Glycine max GLYMA_11G099300 50S ribosomal protein L12, chloroplastic [K7LNW5]

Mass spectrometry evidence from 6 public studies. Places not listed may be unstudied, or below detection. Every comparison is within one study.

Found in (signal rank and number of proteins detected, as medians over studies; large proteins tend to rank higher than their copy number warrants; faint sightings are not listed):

- leaf  rank 220 of 1800 (3 studies, 110 to 300)
- leaf (Glycine max with Tetranychus urticae)  rank 200 of 840 (1 study)
- root  rank 920 of 5500 (1 study)
- tofu  rank 600 of 1300 (1 study)
- radicle  rank 1400 of 3100 (1 study)

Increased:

- 50 mM CaCl2 vs water [radicles of germinating soybean seeds]: 1.9-fold (n=3)

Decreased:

- low phosphate vs high phosphate [first trifoliate leaves of soybean (Williams 82) seedlings grown hydroponically]: 2.1-fold (n=3)